Chlorocebus sabaeus RAB11 binding and LisH domain, coiled-coil and HEAT repeat containing (RELCH)

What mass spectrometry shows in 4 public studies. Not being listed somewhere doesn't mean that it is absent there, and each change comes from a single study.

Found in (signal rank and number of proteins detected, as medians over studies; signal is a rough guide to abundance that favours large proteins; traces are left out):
• Vero E6 cells (Chlorocebus sabaeus with Severe acute respiratory syndrome coronavirus 2)  rank 2200 of 4400 (3 studies, 1800 to 2900)
• Vero E6 cells  rank 3100 of 6100 (1 study)
• COS-7 cells  rank 3700 of 7900 (1 study)

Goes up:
• SARS-CoV-2 infection (24 h) vs mock — Vero E6 African green monkey kidney cells — 1.4-fold (n=3)